**Cetn2, Centrin-2, Mus musculus**

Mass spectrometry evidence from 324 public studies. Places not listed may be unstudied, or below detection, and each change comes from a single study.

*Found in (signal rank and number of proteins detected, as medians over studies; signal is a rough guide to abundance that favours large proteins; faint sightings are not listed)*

- blood myeloid cells [rank 1200 of 6000 (1 study)]
- hematopoietic progenitor cells [rank 1400 of 6600 (1 study)]
- cortical cultures [rank 580 of 1100 (1 study)]
- leukemia stem cells [rank 1400 of 6100 (2 studies, 1100 to 1600)]
- GT1-7 cells [rank 1300 of 4200 (1 study)]
- orthotopic ovarian tumor [rank 610 of 930 (1 study)]
- alveolar type 2 cells [rank 1300 of 3700 (1 study)]
- marginal zone B cells [rank 1600 of 4900 (1 study)]
- splenic marginal zone B cells [rank 1600 of 4900 (1 study)]
- cultured hippocampal neurons [rank 1500 of 4400 (1 study)]
- hypothalamus [rank 1700 of 5100 (6 studies, 1200 to 3000)]
- cortical GFP-negative cells [rank 1500 of 3900 (2 studies, 1100 to 2000)]
- mast cells [rank 2000 of 6600 (1 study)]
- T cells [rank 2000 of 6800 (2 studies, 1800 to 2300)]
- microglia [rank 2000 of 6300 (7 studies, 1600 to 3900)]
- preMegE bone marrow progenitors [rank 1700 of 4200 (1 study)]
- forebrain [rank 2300 of 7600 (1 study)]
- full-grown oocytes [rank 1300 of 2200 (1 study)]
- spleen B cells [rank 2100 of 5900 (2 studies, 1900 to 2300)]
- renal proximal tubule cells [rank 1200 of 2000 (1 study)]
- CD8+ T cells [rank 2200 of 6700 (12 studies, middle half 2000 to 2900)]
- blood progenitor cells [rank 2500 of 8300 (1 study)]
- Th2 cells [rank 2400 of 7200 (2 studies, 1900 to 2800)]
- spermatogonia [rank 2200 of 5900 (2 studies, 2000 to 2500)]
- pancreatic cancer cells [rank 2500 of 7100 (1 study)]
- lung [rank 2300 of 6000 (14 studies, middle half 2000 to 2900)]
- femur [rank 2400 of 6200 (1 study)]
- astrocytes [rank 2500 of 6800 (2 studies, 1700 to 3300)]
- retinal progenitor cells [rank 2100 of 4700 (1 study)]
- pancreatic islets [rank 2300 of 5900 (5 studies, 1000 to 3900)]
- thalamus [rank 2900 of 8800 (1 study)]
- Hepa 1-6 cells [rank 2400 of 6100 (2 studies, 1600 to 3300)]
- retina [rank 2100 of 4600 (8 studies, middle half 1900 to 3000)]
- BV-2 cells [rank 2500 of 6200 (3 studies, 2100 to 2800)]
- lens [rank 1800 of 3200 (1 study)]
- 1-cell embryo [rank 1600 of 2500 (1 study)]
- Hoxb8 progenitor cells [rank 2200 of 4800 (1 study)]
- bone marrow pro/pre-B cells [rank 2000 of 4200 (1 study)]
- posterior presomitic mesoderm [rank 2700 of 7400 (1 study)]
- neuroblastoma tumor [rank 2900 of 8200 (2 studies, 2700 to 3200)]
- somites [rank 2800 of 7500 (1 study)]
- tenocytes [rank 2600 of 6200 (1 study)]
- neural stem cells [rank 2600 of 6200 (2 studies, 2300 to 2800)]
- hippocampal neurons [rank 2900 of 8000 (1 study)]
- brain endothelial cells [rank 2700 of 6400 (2 studies, 2500 to 2900)]
- preCFU-E bone marrow progenitors [rank 2200 of 4400 (1 study)]
- oocytes [rank 2100 of 3900 (3 studies, 1100 to 2700)]
- skin fibroblasts [rank 2500 of 5400 (1 study)]
- CD4+ T cells [rank 2900 of 7100 (7 studies, 1400 to 4800)]
- forearm bone [rank 2700 of 6400 (1 study)]
- pelvis [rank 2700 of 6100 (1 study)]
- pre-B cells [rank 1900 of 3000 (2 studies, 1700 to 2100)]
- embryo head [rank 3000 of 7400 (1 study)]
- brain [rank 2600 of 5900 (28 studies, middle half 2200 to 3400)]
- spinal cord neural stem cells [rank 2500 of 5400 (1 study)]
- thoracic aorta [rank 3100 of 7900 (1 study)]
- spinal cord stem cell cultures [rank 3100 of 7700 (1 study)]
- B cells [rank 2900 of 6800 (2 studies, 1700 to 4000)]
- neocortex [rank 2500 of 5100 (1 study)]
- natural killer cells [rank 2400 of 4600 (1 study)]
- gastruloids [rank 2600 of 5500 (1 study)]
- peritoneal exudate cells [rank 2500 of 4700 (1 study)]
- olfactory bulb [rank 1900 of 2800 (1 study)]
- anterior presomitic mesoderm [rank 3100 of 7500 (1 study)]
- small cell lung cancer cells [rank 2700 of 5700 (1 study)]
- reticulocytes [rank 1900 of 2700 (1 study)]
- activated B cells [rank 3200 of 7800 (2 studies, 3100 to 3300)]
- BMA3.1A7 cells [rank 2700 of 5500 (1 study)]
- hippocampus [rank 2600 of 5200 (17 studies, middle half 2300 to 3400)]
- γδT17 cells [rank 2800 of 6100 (1 study)]
- hematopoietic stem cells [rank 2600 of 5100 (2 studies, 520 to 4700)]
- primary myoblasts [rank 2900 of 6000 (1 study)]
- pancreas [rank 3200 of 7400 (2 studies, 3100 to 3300)]
- prefrontal cortex [rank 2800 of 5600 (4 studies, 2000 to 2800)]
- LM3 cells [rank 2800 of 5800 (1 study)]
- activated CD4+ T cells [rank 2600 of 4600 (2 studies, 2400 to 2700)]
- sublingual gland [rank 2300 of 3900 (1 study)]
- mini-oocytes [rank 2900 of 6000 (1 study)]
- calvaria [rank 2600 of 4600 (1 study)]
- intestine [rank 3400 of 7800 (2 studies, 3300 to 3500)]
- spleen T cells [rank 2200 of 3300 (1 study)]
- NIH-3T3 cells [rank 3200 of 6800 (3 studies, 3100 to 3600)]
- MII oocytes [rank 2800 of 5200 (3 studies, 1300 to 2900)]
- naive CD4+ T cells [rank 2600 of 4500 (1 study)]
- cerebral cortex [rank 3200 of 6700 (8 studies, middle half 2300 to 3700)]
- bone marrow inflammatory monocytes [rank 3200 of 6700 (1 study)]
- activated splenocytes [rank 2800 of 5000 (1 study)]
- spleen [rank 3500 of 7800 (8 studies, middle half 2200 to 4300)]
- Neuro-2a cells [rank 3400 of 7200 (2 studies, 2400 to 4400)]
- alveolar macrophages [rank 2500 of 4000 (1 study)]
- B16 cells [rank 3000 of 5600 (1 study)]
- liver-recruited macrophages [rank 2700 of 4600 (1 study)]
- dorsal root ganglion [rank 3600 of 7900 (3 studies, 2300 to 4200)]
- heart [rank 2800 of 4800 (6 studies, 2000 to 3400)]
- embryonic stem cells [rank 3100 of 5900 (14 studies, middle half 2600 to 3400)]
- circle of Willis [rank 2600 of 4000 (1 study)]
- pancreatic epithelial cells [rank 3000 of 5400 (1 study)]
- cytotoxic T cells [rank 3300 of 6700 (4 studies, 2900 to 3800)]
- peritoneal mast cells [rank 2800 of 4700 (1 study)]
- embryonic cerebral cortex [rank 3200 of 6200 (2 studies, 2100 to 4300)]
- KPK cells [rank 2500 of 3700 (1 study)]
- Ba/F3 cells [rank 2700 of 4300 (2 studies, 1900 to 3500)]
- thymus [rank 3700 of 7900 (2 studies, 3600 to 3900)]
- nucleus accumbens [rank 3100 of 5400 (1 study)]
- CGR8 cells [rank 3300 of 6000 (1 study)]
- embryo [rank 3100 of 5400 (2 studies, 2900 to 3200)]
- cultured microglia [rank 3600 of 7000 (1 study)]
- spermatocytes [rank 3600 of 7000 (1 study)]
- embryonic fibroblasts [rank 3400 of 6500 (12 studies, middle half 2800 to 4200)]
- liver [rank 3400 of 6400 (17 studies, middle half 2900 to 4500)]
- mIMCD3 cells [rank 3200 of 5400 (1 study)]
- sciatic nerve [rank 3600 of 7000 (3 studies, 3200 to 3800)]
- subcutaneous white adipose tissue [rank 3600 of 7100 (2 studies, 3500 to 3700)]
- naive CD8+ T cells [rank 3000 of 4700 (2 studies, 2900 to 3000)]
- corpus callosum [rank 3100 of 5100 (2 studies, 3000 to 3200)]
- cerebellum [rank 3600 of 7000 (2 studies, 3200 to 4100)]
- colon epithelium (Mus musculus with Citrobacter rodentium) [rank 3500 of 6300 (1 study)]
- cortical neurons [rank 3400 of 5800 (6 studies, 1800 to 4400)]
- iKras PDAC cells [rank 3200 of 5100 (1 study)]
- colon epithelial cells [rank 3800 of 7300 (2 studies, 3400 to 4100)]
- immortalized bone marrow-derived macrophages [rank 3300 of 5400 (2 studies, 2800 to 3700)]
- striatum [rank 3500 of 6100 (6 studies, 2200 to 4400)]
- pancreatic cancer organoids [rank 3200 of 5100 (1 study)]
- splenic red pulp macrophages [rank 3600 of 6400 (1 study)]
- late 1-cell embryo [rank 3300 of 5200 (2 studies, 3100 to 3400)]
- head [rank 3400 of 5800 (1 study)]
- kidney [rank 3900 of 7400 (7 studies, 2400 to 5000)]
- RAW264.7 cells [rank 3400 of 5500 (2 studies, 3000 to 3800)]
- muscle stem cells [rank 3500 of 5900 (2 studies, 2700 to 4300)]
- peritoneal macrophages [rank 3800 of 6800 (1 study)]
- cortex [rank 3800 of 6700 (1 study)]
- large intestine [rank 4000 of 7300 (1 study)]
- IMG microglial cells [rank 4200 of 7700 (2 studies, 3500 to 4800)]
- kidney tubules [rank 3700 of 6100 (2 studies, 2900 to 4500)]
- spinal cord macrophages [rank 4400 of 8400 (1 study)]
- bone marrow-derived macrophages [rank 3800 of 6300 (5 studies, 3000 to 5300)]
- pluripotent stem cells [rank 4100 of 7000 (1 study)]
- gonadal adipose tissue [rank 3900 of 6400 (1 study)]
- glomerulus [rank 4300 of 7400 (2 studies, 4100 to 4400)]
- kidney glomerulus [rank 4700 of 8800 (1 study)]
- lung fibroblasts [rank 4300 of 7100 (1 study)]
- colon [rank 4900 of 8800 (3 studies, 4500 to 5600)]
- diaphragm [rank 4100 of 6100 (1 study)]
- ovary [rank 4800 of 7900 (1 study)]
- ML-1 cells [rank 4600 of 7000 (1 study)]
- B16-F10 cells [rank 4700 of 7400 (1 study)]
- fibroblasts [rank 4900 of 7900 (1 study)]
- MH22a cells [rank 4400 of 6300 (1 study)]
- lymph node T cells [rank 4700 of 7000 (1 study)]
- stomach [rank 4900 of 7700 (3 studies, 3200 to 5600)]
- intestinal epithelial cells [rank 4800 of 7300 (1 study)]
- brown adipose tissue [rank 4700 of 7000 (2 studies, 4200 to 5200)]
- testis [rank 5700 of 9600 (2 studies)]
- visceral adipose tissue [rank 5600 of 8700 (1 study)]
- subcutaneous adipose tissue [rank 5900 of 8700 (1 study)]

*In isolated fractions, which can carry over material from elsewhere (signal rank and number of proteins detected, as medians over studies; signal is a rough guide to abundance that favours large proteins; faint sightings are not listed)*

- B16-F10 cells, protein aggregates [rank 370 of 1400 (1 study)]
- brain, synaptoneurosomes [rank 980 of 4300 (1 study)]
- embryonic stem cells, nucleus [rank 1400 of 6700 (1 study)]
- mesothelial cells, cytosol [rank 1200 of 4200 (1 study)]
- cerebral cortex, synaptoneurosomes [rank 2300 of 8600 (1 study)]
- embryonic stem cells, chromatin [rank 2200 of 7900 (1 study)]
- bone marrow, cytoplasm [rank 2300 of 8000 (1 study)]

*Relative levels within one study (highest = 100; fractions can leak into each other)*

- microglia 100, BV-2 cells 66, cultured microglia 20
- brain 100, kidney 58, liver 42
- brain 100, kidney 87, lung 71, heart 69, down to stomach 36
- sciatic nerve 100, dorsal spinal cord 97, dorsal root ganglion 68, paw skin 41

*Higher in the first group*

- mouse embryonic stem cells (E14TG2a) differentiated towards epiblast-like cells; 72 h of epiblast-like cell induction vs untreated: 1.6× (n=4)
- mouse E14Tg2a embryonic stem cells; serum/LIF steady state vs 2iL ground state: 1.8× (n=3)
- mouse E14Tg2a embryonic stem cells; epiblast-like stem cells (72 h) vs 2iL ground state: 3× (n=3)
- mouse E14Tg2a embryonic stem cells; 2iL to serum/LIF for 1 day vs 2iL: 1.7× (n=3)
- heart tissue of mice; heterozygous Chchd10 mutant knock-in vs wild type: 1.3× (n=4)
- immortalized mouse macrophages with CRISPR MARCKS knockout; LPS (6 h) vs untreated, in MARCKS knockout cells: 2× (n=3)
- intestinal epithelial cells isolated from the colon of mice; wild-type Citrobacter rodentium infection vs uninfected: 1.5× (n=2)
- livers of adult female mice after 24 h fasting; hepatocyte Tsc1 knockout with RagA GTP vs wild type: 1.7× (n=4)
- sorted male germ cells from mouse testis; zygotene vs leptotene spermatocytes: 2.2× (n=3)

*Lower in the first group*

- mouse oocytes and preimplantation embryos; 8-cell embryo vs 4-cell embryo: 1.9× (n=3)
- primary B cells from mouse lymph nodes, activated in culture; LPS + IL-4 stimulation vs naive: 1.6× (n=3)
- CD19+ B cells sorted from lymph nodes of adult C57BL/6 mice; LPS and IL-4 (24 h) vs naive: 1.6× (n=3)
- decellularized extracellular matrix of colon from mice; DSS colitis day 80 vs healthy: 8.3× (n=5)
- mouse EPP2 pancreatic cancer cells with doxycycline-induced Cas9; Ctu1 knockout vs control, both with 50 nM rapamycin: 1.8× (n=5)
- mouse EPP2 pancreatic cancer cells with doxycycline-induced Cas9; Elp3 knockout vs control, both with 50 nM rapamycin: 2.4× (n=5)
- mouse EPP2 pancreatic cancer cells with doxycycline-induced Cas9; 50 nM rapamycin (40 h) vs DMSO in Ctu1 knockout cells: 1.7× (n=5)
- mouse EPP2 pancreatic cancer cells with doxycycline-induced Cas9; 50 nM rapamycin (40 h) vs DMSO in Elp3 knockout cells: 1.9× (n=5)
- whole lenses of postnatal day 1 C57BL/6J mice vs whole lenses of embryonic day 15.5 C57BL/6J mice; postnatal day 1 vs embryonic day 15.5, wild type: 1.7× (n=3)
- macrophages differentiated in culture from mouse Hoxb8 progenitors with M-CSF; poly(I:C) (10 µg/ml, 24 h) vs untrained: quantified only in untrained (n=4)
- oocytes isolated from mouse ovaries; postnatal day 5 vs day 2: 1.8× (n=6)
- primary hepatocytes isolated from liver of adult male C57BL/6NTac mice and 2D-cultured vs liver of adult male C57BL/6NTac mice; 24 h 2D culture of primary hepatocytes vs whole liver: 2.6× (n=8)
- phagosomes isolated from RAW264.7 mouse macrophages; IFN-γ activation vs resting: 1.7× (n=3)
- sorted male germ cells from mouse testis; early pachytene vs zygotene spermatocytes: 2.2× (n=3)

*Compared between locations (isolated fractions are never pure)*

- Mus musculus; GFP-positive interneurons vs GFP-negative cells, both from sham mice: 4× lower (n=6)
- Mus musculus; GFP-positive interneurons vs GFP-negative cells, both sham: 2.9× higher (n=6)
- Mus musculus; kidney vs brain: 1.8× lower (n=2)
- Mus musculus; liver vs brain: 2.4× lower (n=2)
- Mus musculus; preCFU-E vs preMegE, both wild type: 1.7× lower (n=3)
- Mus musculus; outer nuclear layer vs photoreceptor segments, in control mice: 4.2× lower (n=6)

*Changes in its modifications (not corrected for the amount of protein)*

- S20 phosphorylation (Q9R1K9): mouse 3T3-L1 adipocytes differentiated in culture; chronic insulin vs untreated, both insulin-stimulated: 1.7× higher (n=4)
- S20 phosphorylation (Q9R1K9): mouse 3T3-L1 adipocytes differentiated in culture; dexamethasone vs untreated, both insulin-stimulated: 1.6× higher (n=4)
- S20 phosphorylation (Q9R1K9): mouse 3T3-L1 adipocytes differentiated in culture; dexamethasone vs untreated, both unstimulated: 1.9× higher (n=4)
- S20 phosphorylation (Q9R1K9): mouse embryonic stem cells (E14TG2a) differentiated towards epiblast-like cells; 72 h of epiblast-like cell induction vs untreated: 3.5× higher (n=4)